**Macaca fascicularis brain cDNA clone: QbsB-10522, similar to human gp25L2 protein (HSGP25L2G), mRNA, RefSeq: NM_017510.3 (G7P712) in Macaca fascicularis**

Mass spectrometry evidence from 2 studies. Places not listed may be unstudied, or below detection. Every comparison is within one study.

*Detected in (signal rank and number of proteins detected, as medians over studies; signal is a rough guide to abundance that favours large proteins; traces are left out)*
  liver; no. 1300 of 4300 (1 study)
  spinal cord; no. 2700 of 5200 (1 study)
  cerebral cortex; no. 2900 of 5300 (1 study)